**Rapamycin-induced phosphorylation changes in Saccharomyces cerevisiae lacking Npr1 [1-217 of 2605]**

Yeast cells lacking the kinase Npr1 were grown in synthetic dextrose complete medium and either treated for 1 h with rapamycin or left untreated. Rapamycin inhibits TORC1, the central nutrient-sensing kinase complex, which triggers autophagy, nitrogen catabolite de-repression and entry into quiescence. Because Npr1 is missing, responses that depend on this kinase are not expected.

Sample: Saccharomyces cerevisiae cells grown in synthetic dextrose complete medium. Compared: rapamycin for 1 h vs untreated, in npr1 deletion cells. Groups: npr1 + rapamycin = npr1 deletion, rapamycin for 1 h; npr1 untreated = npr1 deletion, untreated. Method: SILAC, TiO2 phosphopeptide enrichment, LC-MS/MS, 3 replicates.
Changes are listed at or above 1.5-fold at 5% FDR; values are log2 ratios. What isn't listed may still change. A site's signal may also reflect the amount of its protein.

Of 18740 phosphorylation sites compared, 1473 were higher and 1132 lower in “npr1 + rapamycin” than in “npr1 untreated”.

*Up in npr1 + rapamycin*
YLR053C S16, Putative uncharacterized protein YLR053C [Q12026] | +5.3
DAL80 S4, Nitrogen regulatory protein DAL80 [P26343] | +5.1
UGA4 T19, GABA-specific permease [P32837] | +5.1
MEP2 S491, Ammonium transporter MEP2 [P41948] | +4.8
ATG13 S560, Autophagy-related protein 13 [Q06628] | +4.5
DAL80 S15, Nitrogen regulatory protein DAL80 [P26343] | +4.5
MEP2 S490, Ammonium transporter MEP2 [P41948] | +4.4
TIF4631 S916, Eukaryotic initiation factor 4F subunit p150 [P39935] | +4.3
GAP1 S5, General amino-acid permease GAP1 [P19145] | +4.2
CUE5 S10, Ubiquitin-binding protein CUE5 [Q08412] | +4.1
RTS3 S241, Protein phosphatase type 2A regulatory subunit RTS3 [P53289] | +4.1
ATG2 S940, Autophagy-related protein 2 [P53855] | +4.0
GAP1 S72, General amino-acid permease GAP1 [P19145] | +4.0
ATG20 S90, Autophagy-related protein 20 [Q07528] | +3.9
MTC1 S72, Maintenance of telomere capping protein 1 [P47018] | +3.8
ATG21 S63, Autophagy-related protein 21 [Q02887] | +3.8
ATG1 T667, Serine/threonine-protein kinase ATG1 [P53104] | +3.7
MET12 S362, Methylenetetrahydrofolate reductase 1 [P46151] | +3.6
MEP2 T492, Ammonium transporter MEP2 [P41948] | +3.6
RTS3 S53, Protein phosphatase type 2A regulatory subunit RTS3 [P53289] | +3.6
NRG1 T94, Transcriptional regulator NRG1 [Q03125] | +3.6
TMA10 S69, Translation machinery-associated protein 10 [Q06177] | +3.6
VPS15 T983, Serine/threonine-protein kinase VPS15 [P22219] | +3.6
RTS3 T29, Protein phosphatase type 2A regulatory subunit RTS3 [P53289] | +3.5
TIF4631 S503, Eukaryotic initiation factor 4F subunit p150 [P39935] | +3.5
MEP2 T495, Ammonium transporter MEP2 [P41948] | +3.5
TIF4631 S502, Eukaryotic initiation factor 4F subunit p150 [P39935] | +3.4
ATG1 S517, Serine/threonine-protein kinase ATG1 [P53104] | +3.4
AVL9 S560, Late secretory pathway protein AVL9 [Q12500] | +3.3
DAL80 S11, Nitrogen regulatory protein DAL80 [P26343] | +3.3
TIF4631 S512, Eukaryotic initiation factor 4F subunit p150 [P39935] | +3.3
DUR3 S567, Urea active transporter [P33413] | +3.3
GAT1 S262, Transcriptional regulatory protein GAT1 [P43574] | +3.3
DUR3 T562, Urea active transporter [P33413] | +3.3
RTS3 S49, Protein phosphatase type 2A regulatory subunit RTS3 [P53289] | +3.3
DIP5 S17, Dicarboxylic amino acid permease [P53388] | +3.3
XBP1 S635, Transcriptional repressor XBP1 [P40489] | +3.2
ATG20 T70, Autophagy-related protein 20 [Q07528] | +3.2
TPM1 S105, Tropomyosin-1 [P17536] | +3.2
YLR173W S27, Putative uncharacterized protein YLR173W [Q06247] | +3.2
TIF4631 S553, Eukaryotic initiation factor 4F subunit p150 [P39935] | +3.2
TIF4632 S880, Eukaryotic initiation factor 4F subunit p130 [P39936] | +3.2
BDH2 S408, Probable diacetyl reductase [(R)-acetoin forming] 2 [P39713] | +3.1
TIF4632 S476, Eukaryotic initiation factor 4F subunit p130 [P39936] | +3.1
ATG29 S106, Autophagy-related protein 29 [Q12092] | +3.1
RTS3 S216, Protein phosphatase type 2A regulatory subunit RTS3 [P53289] | +3.1
PUT4 S96, Proline-specific permease [P15380] | +3.0
ATG2 S249, Autophagy-related protein 2 [P53855] | +3.0
BOI2 S682, BEM1-interacting protein 2 [P39969] | +3.0
LEE1 S21, Zinc finger protein LEE1 [Q02799] | +3.0
RTS3 S47, Protein phosphatase type 2A regulatory subunit RTS3 [P53289] | +2.9
YBR285W S43, Putative uncharacterized protein YBR285W [P38354] | +2.9
PRM4 S5, Pheromone-regulated membrane protein 4 [Q12498] | +2.9
HOM3 S344, Aspartokinase [P10869] | +2.9
YFR016C S954, Uncharacterized protein YFR016C [P43597] | +2.8
TIF4632 S490, Eukaryotic initiation factor 4F subunit p130 [P39936] | +2.8
GAC1 S10, Serine/threonine-protein phosphatase 1 regulatory subunit GAC1 [P28006] | +2.8
DED1 S535, ATP-dependent RNA helicase DED1 [P06634] | +2.8
YER079W S30, Uncharacterized protein YER079W [P40052] | +2.8
GAC1 S389, Serine/threonine-protein phosphatase 1 regulatory subunit GAC1 [P28006] | +2.8
RTS3 S50, Protein phosphatase type 2A regulatory subunit RTS3 [P53289] | +2.8
ATG29 S201, Autophagy-related protein 29 [Q12092] | +2.8
BLM10 S35, Proteasome activator BLM10 [P43583] | +2.7
MSN4 S138, Zinc finger protein MSN4 [P33749] | +2.7
ATG9 S802, Autophagy-related protein 9 [Q12142] | +2.7
MEP2 S487, Ammonium transporter MEP2 [P41948] | +2.7
PRB1 S58, Cerevisin [P09232] | +2.7
ATG9 S864, Autophagy-related protein 9 [Q12142] | +2.7
TIF4631 S526, Eukaryotic initiation factor 4F subunit p150 [P39935] | +2.7
IKS1 T406, Probable serine/threonine-protein kinase IKS1 [P47042] | +2.7
ATG16 S144, Autophagy protein 16 [Q03818] | +2.7
KSP1 S969, Serine/threonine-protein kinase KSP1 [P38691] | +2.7
MDM36 S409, Mitochondrial distribution and morphology protein 36 [Q06820] | +2.6
KSP1 S971, Serine/threonine-protein kinase KSP1 [P38691] | +2.6
RTS3 T48, Protein phosphatase type 2A regulatory subunit RTS3 [P53289] | +2.6
RTS3 S237, Protein phosphatase type 2A regulatory subunit RTS3 [P53289] | +2.6
AVT4 T53, Vacuolar amino acid transporter 4 [P50944] | +2.6
GAC1 S780, Serine/threonine-protein phosphatase 1 regulatory subunit GAC1 [P28006] | +2.6
XBP1 S529, Transcriptional repressor XBP1 [P40489] | +2.6
YLR257W T8, Uncharacterized protein YLR257W [Q06146] | +2.6
MEP2 S484, Ammonium transporter MEP2 [P41948] | +2.6
TMA10 S79, Translation machinery-associated protein 10 [Q06177] | +2.6
ATG9 S969, Autophagy-related protein 9 [Q12142] | +2.6
SUI2 S52, Eukaryotic translation initiation factor 2 subunit alpha [P20459] | +2.5
ATG23 S438, Autophagy-related protein 23 [Q06671] | +2.5
TIF4632 S486, Eukaryotic initiation factor 4F subunit p130 [P39936] | +2.5
TIF4631 S539, Eukaryotic initiation factor 4F subunit p150 [P39935] | +2.5
FUN19 S5, SWIRM domain-containing protein FUN19 [P28003] | +2.5
RTS3 S172, Protein phosphatase type 2A regulatory subunit RTS3 [P53289] | +2.5
RPS10A T98, Small ribosomal subunit protein eS10A [Q08745] | +2.5
RTS3 S219, Protein phosphatase type 2A regulatory subunit RTS3 [P53289] | +2.5
GAC1 S66, Serine/threonine-protein phosphatase 1 regulatory subunit GAC1 [P28006] | +2.5
DED1 S539, ATP-dependent RNA helicase DED1 [P06634] | +2.5
BDH2 S112, Probable diacetyl reductase [(R)-acetoin forming] 2 [P39713] | +2.4
DED1 S543, ATP-dependent RNA helicase DED1 [P06634] | +2.4
STP3 S213, Zinc finger protein STP3 [Q05937] | +2.4
YMR181C T2, Uncharacterized protein YMR181C [Q03231] | +2.4
ATG26 S487, Sterol 3-beta-glucosyltransferase [Q06321] | +2.4
AVT1 S58, Vacuolar amino acid transporter 1 [P47082] | +2.4
ATG33 S129, Autophagy-related protein 33 [Q06485] | +2.4
ATG1 S533, Serine/threonine-protein kinase ATG1 [P53104] | +2.4
DAL5 S42, Allantoate permease [P15365] | +2.3
TSL1 S135, Trehalose synthase complex regulatory subunit TSL1 [P38427] | +2.3
CRZ1 S419, Transcriptional regulator CRZ1 [P53968] | +2.3
RTS3 T152, Protein phosphatase type 2A regulatory subunit RTS3 [P53289] | +2.3
YBR287W S228, Uncharacterized transporter YBR287W [P38355] | +2.3
ATG21 S405, Autophagy-related protein 21 [Q02887] | +2.3
FUN19 S259, SWIRM domain-containing protein FUN19 [P28003] | +2.3
REG1 S446, Resistance to glucose repression protein 1 [Q00816] | +2.3

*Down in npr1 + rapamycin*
GCD6 S360, Translation initiation factor eIF2B subunit epsilon [P32501] | -6.2
ESF1 S367, Pre-rRNA-processing protein ESF1 [Q06344] | -5.2
VHC1 T888, Vacuolar cation-chloride cotransporter 1 [P38329] | -5.0
VTC2 S187, Vacuolar transporter chaperone complex subunit 2 [P43585] | -4.8
NEM1 S288, Nuclear envelope morphology protein 1 [P38757] | -4.8
RRP3 S45, ATP-dependent rRNA helicase RRP3 [P38712] | -4.5
TUP1 S246, General transcriptional corepressor TUP1 [P16649] | -4.3
REG1 T579, Resistance to glucose repression protein 1 [Q00816] | -4.2
KSP1 S909, Serine/threonine-protein kinase KSP1 [P38691] | -4.2
ERB1 S72, Ribosome biogenesis protein ERB1 [Q04660] | -4.1
MKS1 S274, Negative regulator of RAS-cAMP pathway [P34072] | -4.1
MRS6 S464, Rab proteins geranylgeranyltransferase component A [P32864] | -3.9
NNK1 T161, Nitrogen network kinase 1 [P36003] | -3.9
VTC2 S193, Vacuolar transporter chaperone complex subunit 2 [P43585] | -3.8
TCO89 S120, Target of rapamycin complex 1 subunit TCO89 [Q08921] | -3.8
KIP2 S286, Kinesin-like protein KIP2 [P28743] | -3.7
MIG1 S240, Regulatory protein MIG1 [P27705] | -3.7
CYK3 T372, Cytokinesis protein 3 [Q07533] | -3.7
ATO2 S2, Ammonia transport outward protein 2 [P32907] | -3.7
KCS1 S97, Inositol hexakisphosphate kinase 1 [Q12494] | -3.7
TCO89 S743, Target of rapamycin complex 1 subunit TCO89 [Q08921] | -3.6
NGR1 S463, Negative growth regulatory protein NGR1 [P32831] | -3.5
SCH9 T737, Serine/threonine-protein kinase SCH9 [P11792] | -3.5
ESS1 S109, Peptidyl-prolyl cis-trans isomerase ESS1 [P22696] | -3.5
STB3 S345, Protein STB3 [Q12427] | -3.5
AVT1 S50, Vacuolar amino acid transporter 1 [P47082] | -3.5
KSP1 S901, Serine/threonine-protein kinase KSP1 [P38691] | -3.4
YAT2 S752, Carnitine O-acetyltransferase YAT2 [P40017] | -3.4
NNK1 S710, Nitrogen network kinase 1 [P36003] | -3.4
PIB2 S97, Glutamine sensor PIB2 [P53191] | -3.3
YPK3 T107, Serine/threonine-protein kinase YPK3 [P38070] | -3.3
PIB2 S113, Glutamine sensor PIB2 [P53191] | -3.3
RTG3 S135, Retrograde regulation protein 3 [P38165] | -3.3
REG1 S572, Resistance to glucose repression protein 1 [Q00816] | -3.3
IST1 S244, Vacuolar protein sorting-associated protein IST1 [P53843] | -3.2
TCO89 S774, Target of rapamycin complex 1 subunit TCO89 [Q08921] | -3.2
PIB2 S118, Glutamine sensor PIB2 [P53191] | -3.1
AVT1 T181, Vacuolar amino acid transporter 1 [P47082] | -3.1
SCH9 T723, Serine/threonine-protein kinase SCH9 [P11792] | -3.1
TCO89 S107, Target of rapamycin complex 1 subunit TCO89 [Q08921] | -3.0
STB3 T340, Protein STB3 [Q12427] | -3.0
PWP2 S912, Periodic tryptophan protein 2 [P25635] | -3.0
SCH9 S711, Serine/threonine-protein kinase SCH9 [P11792] | -3.0
MKS1 S146, Negative regulator of RAS-cAMP pathway [P34072] | -3.0
AVT4 S23, Vacuolar amino acid transporter 4 [P50944] | -3.0
FRT1 S365, Protein HPH1 [Q99332] | -3.0
ECM21 S136, Protein ECM21 [P38167] | -2.9
ATC1 S43, Protein ATC1/LIC4 [Q04005] | -2.9
SMI1 S365, Cell wall assembly regulator SMI1 [P32566] | -2.9
TOD6 S304, Transcriptional regulatory protein TOD6 [P34219] | -2.9
FAA3 S6, Long-chain-fatty-acid--CoA ligase 3 [P39002] | -2.8
TOD6 S226, Transcriptional regulatory protein TOD6 [P34219] | -2.8
TRS31 S112, Trafficking protein particle complex subunit 31 [Q03337] | -2.8
STB3 S146, Protein STB3 [Q12427] | -2.8
TCO89 S512, Target of rapamycin complex 1 subunit TCO89 [Q08921] | -2.8
HSF1 S545, Heat shock transcription factor [P10961] | -2.8
CCR4 S278, CCR4-Not complex 3'-5'-exoribonuclease subunit Ccr4 [P31384] | -2.8
PUF6 S34, Pumilio homology domain family member 6 [Q04373] | -2.7
SER33 S29, D-3-phosphoglycerate dehydrogenase 2 [P40510] | -2.7
URH1 T210 and/or Y211 and/or Y218, Uridine nucleosidase [Q04179] | -2.7
DRE2 S157, Fe-S cluster assembly protein DRE2 [P36152] | -2.7
TOD6 S300, Transcriptional regulatory protein TOD6 [P34219] | -2.6
THI7 S572, Thiamine transporter [Q05998] | -2.6
DOT6 S431, Transcriptional regulatory protein DOT6 [P40059] | -2.6
URK1 S14, Uridine kinase [P27515] | -2.6
FAF1 S55, Protein FAF1 [P40546] | -2.6
PKH1 S15, Serine/threonine-protein kinase PKH1 [Q03407] | -2.6
IFH1 S1041, Protein IFH1 [P39520] | -2.6
SKY1 S3, Serine/threonine-protein kinase SKY1 [Q03656] | -2.6
FRT1 S362, Protein HPH1 [Q99332] | -2.5
TSR4 S151, 20S rRNA accumulation protein 4 [P25040] | -2.5
NNK1 S426, Nitrogen network kinase 1 [P36003] | -2.5
NAP1 S27, Nucleosome assembly protein [P25293] | -2.5
BUD2 S772, Inhibitory regulator protein BUD2/CLA2 [P33314] | -2.5
HBT1 S491, Protein HBT1 [Q07653] | -2.5
MNR2 S131, Manganese resistance protein MNR2 [P35724] | -2.5
RCN2 S174, Regulator of calcineurin 2 [Q12044] | -2.5
RRP36 S42, rRNA biogenesis protein RRP36 [Q12481] | -2.5
THI7 S560, Thiamine transporter [Q05998] | -2.4
GAT1 S420, Transcriptional regulatory protein GAT1 [P43574] | -2.4
URA2 S1857, Multifunctional protein URA2 [P07259] | -2.4
SAC7 S441, GTPase-activating protein SAC7 [P17121] | -2.4
MKS1 S429, Negative regulator of RAS-cAMP pathway [P34072] | -2.4
AVT1 T46, Vacuolar amino acid transporter 1 [P47082] | -2.3
MKS1 S251, Negative regulator of RAS-cAMP pathway [P34072] | -2.3
TOD6 S280, Transcriptional regulatory protein TOD6 [P34219] | -2.3
YAT2 S785, Carnitine O-acetyltransferase YAT2 [P40017] | -2.3
YJR107C-A S39, Uncharacterized protein YJR107C-A [P0CT86] | -2.3
PPZ2 S87, Serine/threonine-protein phosphatase PP-Z2 [P33329] | -2.3
HLR1 S241, Protein HLR1 [Q04429] | -2.3
SKY1 S4, Serine/threonine-protein kinase SKY1 [Q03656] | -2.3
FCY2 S24, Purine-cytosine permease FCY2 [P17064] | -2.3
KCS1 S117, Inositol hexakisphosphate kinase 1 [Q12494] | -2.3
BCD1 S216, Box C/D snoRNA protein 1 [P38772] | -2.3
PUF6 S35, Pumilio homology domain family member 6 [Q04373] | -2.3
SKY1 S432, Serine/threonine-protein kinase SKY1 [Q03656] | -2.3
GCN2 S577, eIF-2-alpha kinase GCN2 [P15442] | -2.3
SSK1 S115, Osmolarity two-component system protein SSK1 [Q07084] | -2.2
ATG13 S428, Autophagy-related protein 13 [Q06628] | -2.2
TAT1 S20, Valine/tyrosine/tryptophan amino-acid permease 1 [P38085] | -2.2
HSF1 S548, Heat shock transcription factor [P10961] | -2.2
YPK9 T95, Vacuolar cation-transporting ATPase YPK9 [Q12697] | -2.2
MNR2 S104, Manganese resistance protein MNR2 [P35724] | -2.2
ATG13 S554, Autophagy-related protein 13 [Q06628] | -2.2
MKS1 S247, Negative regulator of RAS-cAMP pathway [P34072] | -2.2
MSG5 S133, Tyrosine-protein phosphatase MSG5 [P38590] | -2.2
CCR4 T282, CCR4-Not complex 3'-5'-exoribonuclease subunit Ccr4 [P31384] | -2.2
MAK21 S80, Ribosome biogenesis protein MAK21 [Q12176] | -2.2

Known TORC1 readouts drop with rapamycin, including Sch9 T737, a direct TORC1 site, and sites on the TORC1 subunit Tco89 and the kinase Ksp1. Sites on autophagy proteins, including Atg1, Atg13, Atg2 and Atg20, rise together with sites on nitrogen-regulated proteins such as Dal80, Gap1 and Mep2. These changes fit TORC1 inhibition and the nitrogen-starvation response it sets off.